**Mouse subcutaneous white fat after three weeks at 5 °C versus 30 °C (1 to 241 of 1933)**

Male C57BL/6J mice were housed alone at 5 °C or at thermoneutral 30 °C for three weeks, and subcutaneous white fat was taken from gluteal, inguinal and dorsolumbar regions. Chronic cold activates sympathetic signalling that converts some white adipocytes into thermogenic beige cells. These cells are packed with mitochondria and express uncoupling protein 1 (UCP1), which dissipates the proton gradient as heat.

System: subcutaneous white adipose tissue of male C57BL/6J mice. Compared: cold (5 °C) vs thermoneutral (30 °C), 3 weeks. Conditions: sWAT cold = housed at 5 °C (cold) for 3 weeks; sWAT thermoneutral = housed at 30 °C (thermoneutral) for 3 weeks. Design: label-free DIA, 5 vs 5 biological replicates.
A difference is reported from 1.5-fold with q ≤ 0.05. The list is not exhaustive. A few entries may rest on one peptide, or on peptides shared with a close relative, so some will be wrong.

Of 7923 proteins compared, 1265 were higher and 668 lower in “sWAT cold” than in “sWAT thermoneutral”.

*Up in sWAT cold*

| gene | protein name | fold change | replicates agreeing |
| --- | --- | --- | --- |
| Ucp1 | Mitochondrial brown fat uncoupling protein 1 | 200x | 5/5 |
| Acot11 | Acyl-coenzyme A thioesterase 11 | 38x | 5/5 |
| Cpt1b | Carnitine O-palmitoyltransferase 1, muscle isoform | 34x | 5/5 |
| Ptpn22 | Tyrosine-protein phosphatase non-receptor type 22 | 31x | 2/2 |
| Cox7a1 | Cytochrome c oxidase subunit 7A1, mitochondrial | 30x | 5/5 |
| Aspg | 60 kDa lysophospholipase | 29x | 5/5 |
| Phospho1 | Phosphoethanolamine/phosphocholine phosphatase | 23x | 5/5 |
| Letmd1 | LETM1 domain-containing protein 1 | 14x | 5/5 |
| Pdk4 | [Pyruvate dehydrogenase (acetyl-transferring)] kinase isozyme 4, mitochondrial | 14x | 5/5 |
| Fabp3 | Fatty acid-binding protein, heart | 13x | 5/5 |
| Neil1 | Endonuclease 8-like 1 | 11x | 5/5 |
| Gk | Glycerol kinase | 11x | 5/5 |
| Acsl5 | Long-chain-fatty-acid--CoA ligase 5 | 10x | 5/5 |
| Plin5 | Perilipin-5 | 9.6x | 5/5 |
| Slc27a2 | Long-chain fatty acid transport protein 2 | 8.4x | 5/5 |
| Slc25a20 | Mitochondrial carnitine/acylcarnitine carrier protein | 8.3x | 5/5 |
| Acadvl | Very long-chain specific acyl-CoA dehydrogenase, mitochondrial | 7.7x | 5/5 |
| Crls1 | Cardiolipin synthase (CMP-forming) | 7.6x | 5/5 |
| Hadhb | Trifunctional enzyme subunit beta, mitochondrial | 7.4x | 5/5 |
| Gpd2 | Glycerol-3-phosphate dehydrogenase, mitochondrial | 7.2x | 5/5 |
| Plin2 | Perilipin-2 | 7.1x | 5/5 |
| Cycs | Cytochrome c, somatic | 6.9x | 5/5 |
| Nin | Ninein | 6.9x | 2/2 |
| Ctnnd2 | Catenin delta-2 | 6.6x | 5/5 |
| Acaa2 | 3-ketoacyl-CoA thiolase, mitochondrial | 6.5x | 5/5 |
| Aco2 | Aconitate hydratase, mitochondrial | 6.4x | 5/5 |
| Sucla2 | Succinate--CoA ligase [ADP-forming] subunit beta, mitochondrial | 6.4x | 5/5 |
| Cox17 | Cytochrome c oxidase copper chaperone | 6.2x | 5/5 |
| Idh3a | Isocitrate dehydrogenase [NAD] subunit alpha, mitochondrial | 6.2x | 5/5 |
| Slc25a42 | Mitochondrial coenzyme A transporter SLC25A42 | 6.1x | 5/5 |
| Hadha | Trifunctional enzyme subunit alpha, mitochondrial | 6.1x | 5/5 |
| Coa5 | Cytochrome c oxidase assembly factor 5 | 6x | 5/5 |
| Ucp3 | Putative mitochondrial transporter UCP3 | 6x | 5/5 |
| Dixdc1 | Dixin | 6x | 4/4 |
| Tfb2m | Dimethyladenosine transferase 2, mitochondrial | 5.9x | 5/5 |
| Etfdh | Electron transfer flavoprotein-ubiquinone oxidoreductase, mitochondrial | 5.9x | 5/5 |
| Tuba8 | Tubulin alpha-8 chain | 5.9x | 5/5 |
| Mpc1 | Mitochondrial pyruvate carrier 1 | 5.8x | 5/5 |
| Ppif | Peptidyl-prolyl cis-trans isomerase F, mitochondrial | 5.8x | 5/5 |
| Acadm | Medium-chain specific acyl-CoA dehydrogenase, mitochondrial | 5.8x | 5/5 |
| Acadl | Long-chain specific acyl-CoA dehydrogenase, mitochondrial | 5.8x | 5/5 |
| Mtfp1 | Mitochondrial fission process protein 1 | 5.8x | 5/5 |
| Impa2 | Inositol monophosphatase 2 | 5.7x | 5/5 |
| Cyp2c50 | Cytochrome P450 2C50 | 5.6x | 3/3 |
| Ndufv3 | NADH dehydrogenase [ubiquinone] flavoprotein 3, mitochondrial | 5.6x | 5/5 |
| Timm8b | Mitochondrial import inner membrane translocase subunit Tim8 B | 5.6x | 5/5 |
| Mpc2 | Mitochondrial pyruvate carrier 2 | 5.5x | 5/5 |
| G0s2 | G0/G1 switch protein 2 | 5.5x | 5/5 |
| Vwa8 | von Willebrand factor A domain-containing protein 8 | 5.5x | 5/5 |
| Gatad1 | GATA zinc finger domain-containing protein 1 | 5.5x | 5/5 |
| Lyrm7 | Complex III assembly factor LYRM7 | 5.5x | 5/5 |
| Lrrk2 | Leucine-rich repeat serine/threonine-protein kinase 2 | 5.5x | 5/5 |
| Uqcrh | Cytochrome b-c1 complex subunit 6, mitochondrial | 5.5x | 5/5 |
| Pdhx | Pyruvate dehydrogenase protein X component, mitochondrial | 5.5x | 5/5 |
| Ndufs4 | NADH dehydrogenase [ubiquinone] iron-sulfur protein 4, mitochondrial | 5.5x | 5/5 |
| Ndufa7 | NADH dehydrogenase [ubiquinone] 1 alpha subcomplex subunit 7 | 5.5x | 5/5 |
| Tlcd2 | TLC domain-containing protein 2 | 5.4x | 5/5 |
| Thrsp | Thyroid hormone-inducible hepatic protein | 5.4x | 5/5 |
| Idh3g | Isocitrate dehydrogenase [NAD] subunit gamma 1, mitochondrial | 5.4x | 5/5 |
| Letm1 | Mitochondrial proton/calcium exchanger protein | 5.3x | 5/5 |
| Ndufa12 | NADH dehydrogenase [ubiquinone] 1 alpha subcomplex subunit 12 | 5.3x | 5/5 |
| Cmc2 | COX assembly mitochondrial protein 2 homolog | 5.3x | 5/5 |
| Cyc1 | Cytochrome c1, heme protein, mitochondrial | 5.3x | 5/5 |
| Sirt3 | NAD-dependent protein deacetylase sirtuin-3 | 5.3x | 5/5 |
| Cox5a | Cytochrome c oxidase subunit 5A, mitochondrial | 5.3x | 5/5 |
| Dlst | Dihydrolipoyllysine-residue succinyltransferase component of 2-oxoglutarate dehydrogenase complex, mitochondrial | 5.3x | 5/5 |
| Q0VG49 | Uncharacterized protein C15orf61 homolog | 5.2x | 5/5 |
| Suclg1 | Succinate--CoA ligase [ADP/GDP-forming] subunit alpha, mitochondrial | 5.2x | 5/5 |
| Cox5b | Cytochrome c oxidase subunit 5B, mitochondrial | 5.2x | 5/5 |
| Afg1l | AFG1-like ATPase | 5.2x | 5/5 |
| Pitx2 | Pituitary homeobox 2 | 5.2x | 5/5 |
| Tasor | Protein TASOR | 5.2x | 4/4 |
| Ndufs6 | NADH dehydrogenase [ubiquinone] iron-sulfur protein 6, mitochondrial | 5.1x | 5/5 |
| Mcrip2 | MAPK regulated corepressor interacting protein 2 | 5.1x | 5/5 |
| Cox6b1 | Cytochrome c oxidase subunit 6B1 | 5.1x | 5/5 |
| Mrgpra5 | Mas-related G-protein coupled receptor member A5 | 5.1x | 3/3 |
| Gulo | L-gulonolactone oxidase | 5.1x | 3/3 |
| Coq8a | Atypical kinase COQ8A, mitochondrial | 5.1x | 5/5 |
| Tekt4 | Tektin-4 | 5x | 5/5 |
| Ogdh | 2-oxoglutarate dehydrogenase complex component E1 | 5x | 5/5 |
| Uqcrq | Cytochrome b-c1 complex subunit 8 | 5x | 5/5 |
| Uqcrb | Cytochrome b-c1 complex subunit 7 | 4.9x | 5/5 |
| Ndufs7 | NADH dehydrogenase [ubiquinone] iron-sulfur protein 7, mitochondrial | 4.9x | 5/5 |
| Spaca1 | Sperm acrosome membrane-associated protein 1 | 4.9x | 2/2 |

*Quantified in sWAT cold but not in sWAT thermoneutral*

| gene | description | replicates detected |
| --- | --- | --- |
| Ptgs2 | Prostaglandin G/H synthase 2 | 4/5 |
| Cidea | Lipid transferase CIDEA | 5/5 |
| Elovl3 | Very long chain fatty acid elongase 3 | 5/5 |
| Tmem242 | Transmembrane protein 242 | 5/5 |
| Metap1d | Methionine aminopeptidase 1D, mitochondrial | 5/5 |
| Dhrs9 | Dehydrogenase/reductase SDR family member 9 | 4/5 |
| Ubtd1 | Ubiquitin domain-containing protein 1 | 4/5 |
| Rap1gap | Rap1 GTPase-activating protein 1 | 5/5 |
| Odad4 | Outer dynein arm-docking complex subunit 4 | 4/5 |
| Triap1 | TP53-regulated inhibitor of apoptosis 1 | 5/5 |
| Trappc6a | Trafficking protein particle complex subunit 6A | 4/5 |
| Hhipl1 | HHIP-like protein 1 | 5/5 |
| Prelid3b | PRELI domain containing protein 3B | 5/5 |
| Mrpl51 | Large ribosomal subunit protein mL51 | 5/5 |
| Chchd5 | Coiled-coil-helix-coiled-coil-helix domain-containing protein 5 | 4/5 |
| Otop1 | Proton channel OTOP1 | 5/5 |
| Cox10 | Protoheme IX farnesyltransferase, mitochondrial | 5/5 |
| Pdss2 | All trans-polyprenyl-diphosphate synthase PDSS2 | 5/5 |
| Sft2d3 | Vesicle transport protein SFT2C | 5/5 |
| Slc25a39 | Mitochondrial glutathione transporter SLC25A39 | 5/5 |
| Pdss1 | All trans-polyprenyl-diphosphate synthase PDSS1 | 5/5 |

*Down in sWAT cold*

| gene | protein | fold change | replicates agreeing |
| --- | --- | --- | --- |
| Satb1 | DNA-binding protein SATB1 | 4.6x | 3/3 |
| Npr3 | Atrial natriuretic peptide receptor 3 | 4.2x | 5/5 |
| Haus2 | HAUS augmin-like complex subunit 2 | 3.8x | 4/4 |
| H2-DMb1 | Class II histocompatibility antigen, M beta 1 chain | 3.8x | 5/5 |
| Parvg | Gamma-parvin | 3.7x | 4/4 |
| Elf4 | ETS-related transcription factor Elf-4 | 3.6x | 5/5 |
| H2-Ab1 | H-2 class II histocompatibility antigen, A-Q beta chain | 3.5x | 5/5 |
| H2-DMa | Class II histocompatibility antigen, M alpha chain | 3.5x | 5/5 |
| Traf1 | TNF receptor-associated factor 1 | 3.3x | 2/2 |
| Sncb/Sncg | Beta-synuclein | 3.3x | 5/5 |
| Sncg | Gamma-synuclein | 3.3x | 5/5 |
| Ccr1 | C-C chemokine receptor type 1 | 3.2x | 5/5 |
| H2-Aa | H-2 class II histocompatibility antigen, A-B alpha chain | 3.1x | 5/5 |
| Atp11b | Phospholipid-transporting ATPase IF | 3x | 5/5 |
| Hp | Haptoglobin | 2.9x | 5/5 |
| Nol12 | Nucleolar protein 12 | 2.8x | 3/3 |
| Eepd1 | Endonuclease/exonuclease/phosphatase family domain-containing protein 1 | 2.7x | 5/5 |
| Septin1 | Septin-1 | 2.7x | 5/5 |
| H2-Eb1 | H-2 class II histocompatibility antigen, E-B beta chain | 2.7x | 5/5 |
| Imp4 | U3 small nucleolar ribonucleoprotein protein IMP4 | 2.6x | 2/2 |
| Ptprc | Receptor-type tyrosine-protein phosphatase C | 2.6x | 5/5 |
| Stat4 | Signal transducer and activator of transcription 4 | 2.6x | 2/2 |
| Phgdh | D-3-phosphoglycerate dehydrogenase | 2.5x | 5/5 |
| Sult1e1 | Sulfotransferase 1E1 | 2.5x | 5/5 |
| Dapl1 | Death-associated protein-like 1 | 2.5x | 3/3 |
| Rac2 | Ras-related C3 botulinum toxin substrate 2 | 2.5x | 5/5 |
| Pou2af1 | POU domain class 2-associating factor 1 | 2.5x | 2/2 |
| Dennd1c | DENN domain-containing protein 1C | 2.5x | 2/2 |
| Rhbdf2 | Inactive rhomboid protein 2 | 2.5x | 3/3 |
| Cd74 | H-2 class II histocompatibility antigen gamma chain | 2.5x | 5/5 |
| Itgb7 | Integrin beta-7 | 2.5x | 3/3 |
| Rp1 | Oxygen-regulated protein 1 | 2.5x | 2/2 |
| Coro1a | Coronin-1A | 2.5x | 5/5 |
| Dffb | DNA fragmentation factor subunit beta | 2.4x | 2/2 |
| Taf5 | Transcription initiation factor TFIID subunit 5 | 2.4x | 5/5 |
| Sting1 | Stimulator of interferon genes protein | 2.4x | 5/5 |
| Ly9 | T-lymphocyte surface antigen Ly-9 | 2.4x | 4/4 |
| Tlr2 | Toll-like receptor 2 | 2.4x | 4/4 |
| Arhgap45 | Rho GTPase-activating protein 45 | 2.4x | 5/5 |
| Dock2 | Dedicator of cytokinesis protein 2 | 2.4x | 5/5 |
| Ear2 | Eosinophil cationic protein 2 | 2.3x | 5/5 |
| Prg2 | Bone marrow proteoglycan | 2.3x | 5/5 |
| Ncoa6 | Nuclear receptor coactivator 6 | 2.3x | 5/5 |
| Mcm6 | DNA replication licensing factor MCM6 | 2.3x | 5/5 |
| Cep120 | Centrosomal protein of 120 kDa | 2.3x | 3/3 |
| Znf740 | Zinc finger protein 740 | 2.3x | 3/3 |
| Septin6 | Septin-6 | 2.3x | 5/5 |
| Itgae | Integrin alpha-E | 2.3x | 2/2 |
| Irf5 | Interferon regulatory factor 5 | 2.3x | 5/5 |
| Mcm7 | DNA replication licensing factor MCM7 | 2.3x | 5/5 |
| Suz12 | Polycomb protein Suz12 | 2.3x | 5/5 |
| Inpp5e | Phosphatidylinositol polyphosphate 5-phosphatase type IV | 2.2x | 4/4 |
| Mcam | Cell surface glycoprotein MUC18 | 2.2x | 5/5 |
| Slc7a10 | Asc-type amino acid transporter 1 | 2.2x | 5/5 |
| Ear1 | Eosinophil cationic protein 1 | 2.2x | 5/5 |
| Unc13d | Protein unc-13 homolog D | 2.2x | 4/4 |
| Lsp1 | Lymphocyte-specific protein 1 | 2.2x | 5/5 |
| Plcg2 | 1-phosphatidylinositol 4,5-bisphosphate phosphodiesterase gamma-2 | 2.2x | 5/5 |
| Septin3 | Neuronal-specific septin-3 | 2.2x | 3/3 |
| Rpusd2 | Pseudouridylate synthase RPUSD2 | 2.2x | 4/4 |
| Irf8 | Interferon regulatory factor 8 | 2.2x | 2/2 |
| Pigw | Glucosaminyl-phosphatidylinositol-acyltransferase PIGW | 2.2x | 4/4 |
| Apobec3 | DNA dC->dU-editing enzyme APOBEC-3 | 2.2x | 2/2 |
| Aif1 | Allograft inflammatory factor 1 | 2.2x | 5/5 |
| Hmgn1 | Non-histone chromosomal protein HMG-14 | 2.2x | 2/2 |
| Nfkbie | NF-kappa-B inhibitor epsilon | 2.2x | 4/4 |
| Glb1l2 | Beta-galactosidase-1-like protein 2 | 2.2x | 5/5 |
| Ptpn6 | Tyrosine-protein phosphatase non-receptor type 6 | 2.1x | 5/5 |
| C4bpa | C4b-binding protein | 2.1x | 5/5 |
| Lcp1 | Plastin-2 | 2.1x | 5/5 |
| Abraxas1 | BRCA1-A complex subunit Abraxas 1 | 2.1x | 3/3 |
| Serpina7 | Thyroxine-binding globulin | 2.1x | 5/5 |
| Heph | Hephaestin | 2.1x | 5/5 |
| Slc2a13 | Proton myo-inositol cotransporter | 2.1x | 4/4 |
| Pzp | Pregnancy zone protein | 2.1x | 5/5 |
| Epx | Eosinophil peroxidase | 2.1x | 5/5 |
| Aatf | Protein AATF | 2.1x | 5/5 |
| Cd180 | CD180 antigen | 2.1x | 5/5 |
| C4b | Complement C4-B | 2.1x | 5/5 |
| Kcnab2 | Voltage-gated potassium channel subunit beta-2 | 2.1x | 5/5 |
| Cmklr1 | Chemerin-like receptor 1 | 2.1x | 5/5 |
| Cd48 | CD48 antigen | 2.1x | 5/5 |
| Arhgdib | Rho GDP-dissociation inhibitor 2 | 2.1x | 5/5 |
| Mzb1 | Marginal zone B- and B1-cell-specific protein | 2.1x | 5/5 |

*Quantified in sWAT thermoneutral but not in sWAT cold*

| symbol | protein | replicates detected |
| --- | --- | --- |
| Cytip | Cytohesin-interacting protein | 5/5 |
| Rpp38 | Ribonuclease P protein subunit p38 | 5/5 |
| Fam133b | Protein FAM133B | 5/5 |
| Nnat | Neuronatin | 5/5 |
| Spata6 | Spermatogenesis-associated protein 6 | 4/5 |
| Ipcef1 | Interactor protein for cytohesin exchange factors 1 | 5/5 |
| Mcemp1 | Mast cell-expressed membrane protein 1 | 4/5 |
| Bcl11b | B-cell lymphoma/leukemia 11B | 5/5 |
| Elof1 | Transcription elongation factor 1 homolog | 4/5 |
| Rrs1 | Ribosome biogenesis regulatory protein homolog | 5/5 |
| Sit1 | Signaling threshold-regulating transmembrane adapter 1 | 4/5 |
| rp9 | Retinitis pigmentosa 9 protein homolog | 5/5 |
| Q8C708 | Transmembrane protein C16orf54 homolog | 4/5 |
| Wdr55 | WD repeat-containing protein 55 | 5/5 |
| Nip7 | 60S ribosome subunit biogenesis protein NIP7 homolog | 5/5 |
| Plcxd3 | PI-PLC X domain-containing protein 3 | 5/5 |
| Runx3 | Runt-related transcription factor 3 | 5/5 |
| Gemin7 | Gem-associated protein 7 | 5/5 |
| Wdr4 | tRNA (guanine-N(7)-)-methyltransferase non-catalytic subunit WDR4 | 5/5 |
| Ralgps2 | Ras-specific guanine nucleotide-releasing factor RalGPS2 | 5/5 |
| Zc3h12a/Zc3h12c | Endoribonuclease ZC3H12A | 5/5 |
| Sh2d1a | SH2 domain-containing protein 1A | 5/5 |
| Sh3rf1 | E3 ubiquitin-protein ligase SH3RF1 | 4/5 |
| Tmc4 | Voltage-gated chloride channel TMC4 | 5/5 |
| Mst1r | Macrophage-stimulating protein receptor | 5/5 |
| Nop53 | Ribosome biogenesis protein NOP53 | 4/5 |
| Wrap53 | Telomerase Cajal body protein 1 | 5/5 |
| Hspbap1 | HSPB1-associated protein 1 | 5/5 |
| Trac | T-cell receptor alpha chain constant | 5/5 |
| Gpr155 | Lysosomal cholesterol signaling protein | 4/5 |
| Taf1 | Transcription initiation factor TFIID subunit 1 | 4/5 |
| Il33 | Interleukin-33 | 5/5 |
| Clec6a | C-type lectin domain family 6 member A | 5/5 |
| Slc38a1 | Sodium-coupled neutral amino acid symporter 1 | 5/5 |
| Znf346 | Zinc finger protein 346 | 5/5 |
| Hic1 | Hypermethylated in cancer 1 protein | 4/5 |
| Utp25 | U3 small nucleolar RNA-associated protein 25 homolog | 5/5 |
| Adat3 | Probable inactive tRNA-specific adenosine deaminase-like protein 3 | 5/5 |
| Cdc42ep5 | Cdc42 effector protein 5 | 4/5 |
| Mvb12a | Multivesicular body subunit 12A | 4/5 |
| Card9 | Caspase recruitment domain-containing protein 9 | 5/5 |
| Mau2 | MAU2 chromatid cohesion factor homolog | 5/5 |
| Rnase6 | Ribonuclease K6 | 5/5 |
| Trip13 | Pachytene checkpoint protein 2 homolog | 5/5 |
| Tmem219 | Insulin-like growth factor-binding protein 3 receptor | 4/5 |
| Slc2a6 | Solute carrier family 2, facilitated glucose transporter member 6 | 5/5 |
| Setdb2 | Histone-lysine N-methyltransferase SETDB2 | 5/5 |
| Gpr183 | G-protein coupled receptor 183 | 5/5 |
| Rif1 | Telomere-associated protein RIF1 | 4/5 |
| Ppan | Suppressor of SWI4 1 homolog | 4/5 |
| Stum | Protein stum homolog | 5/5 |
| Ddx49 | Probable ATP-dependent RNA helicase DDX49 | 4/5 |

The rise is dominated by the thermogenic machinery: UCP1, CIDEA, ELOVL3, COX7A1, CPT1B, PLIN5, glycerol kinase and a broad set of mitochondrial fatty acid oxidation and respiratory proteins, consistent with beige adipocyte recruitment. The fall of NPR3 fits increased lipolysis in the cold. Many falling proteins are immune-cell markers, including MHC class II chains, CD45 (PTPRC), SATB1 and POU2AF1; they may reflect dilution by expanding mitochondria or variable lymph node content of this depot rather than a direct immune effect.